Metabolic enzymes in H-RAS G12V-transformed versus hTERT/SV40-immortalized human TIG-3 fibroblasts (panel A)

TIG-3 fibroblasts that had been immortalized with hTERT and SV40 large and small T antigens were transformed with the constitutively active H-RAS G12V mutant. They were compared with the immortalized parent line by targeted MRM of metabolic enzymes against heavy-labelled recombinant protein standards. Oncogenic RAS signals continuously through pathways such as MAPK and PI3K, which rewire cellular metabolism.

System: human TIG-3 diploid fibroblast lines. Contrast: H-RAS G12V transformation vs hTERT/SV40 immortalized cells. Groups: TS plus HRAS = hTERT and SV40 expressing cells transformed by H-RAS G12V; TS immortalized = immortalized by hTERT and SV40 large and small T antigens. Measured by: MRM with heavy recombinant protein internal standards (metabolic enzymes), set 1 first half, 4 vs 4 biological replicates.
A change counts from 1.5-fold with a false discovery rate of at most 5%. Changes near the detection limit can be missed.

Of 29 proteins tested, 2 were higher and 3 lower in “TS plus HRAS” than in “TS immortalized”.

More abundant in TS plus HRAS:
  NDUFB8 — 4.4×, 4/4 agree, q=0.02
  CYC1 — 1.8×, 4/4 agree, q=0.01

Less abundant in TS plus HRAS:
  GMDS — 2.1×, 4/4 agree, q=0.0001
  GALM — 1.9×, 4/4 agree, q=0.0004
  ACOT7 — 1.6×, 4/4 agree, q=0.0003

Two respiratory-chain components, NDUFB8 of complex I and CYC1 of complex III, are higher in the RAS-transformed cells. GMDS (GDP-fucose synthesis) and GALM (galactose metabolism) are lower. Only a small, preselected panel of enzymes was measured.